## Sus scrofa MOB1A MOB kinase activator 1A [A0A287AXK4]

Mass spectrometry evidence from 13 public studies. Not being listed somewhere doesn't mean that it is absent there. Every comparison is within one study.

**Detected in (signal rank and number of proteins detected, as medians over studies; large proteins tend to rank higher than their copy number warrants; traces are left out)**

  pancreatic ductal organoids	no. 1100 of 8300 (1 study)
  lung	no. 940 of 6100 (1 study)
  distal colon	no. 740 of 3200 (1 study)
  proximal colon	no. 900 of 3500 (1 study)
  duodenum	no. 1000 of 3500 (1 study)
  heart left ventricle	no. 1000 of 3500 (1 study)
  stomach pylorus	no. 1100 of 3000 (1 study)
  jejunum	no. 1200 of 3500 (1 study)
  stomach fundus	no. 1000 of 2400 (1 study)
  ileum	no. 1300 of 3300 (1 study)
  cecum	no. 1400 of 3500 (1 study)
  skeletal muscle	no. 1500 of 3000 (1 study)
  airway leukocytes	no. 1300 of 2400 (1 study)
  IPEC-J2 cells (Sus scrofa with Salmonella enterica)	no. 1200 of 2100 (1 study)
  endometrium	no. 2100 of 5100 (1 study)
  lung upper lobe	no. 1700 of 2900 (1 study)
  IPEC-J2 cells	no. 1400 of 2000 (1 study)
  pancreas	no. 2500 of 6500 (2 studies, 2000 to 3100)
  lung lower lobe	no. 1800 of 3200 (1 study)
  caudate nucleus	no. 3300 of 5100 (1 study)
  anterior pituitary cells	no. 4000 of 6400 (1 study)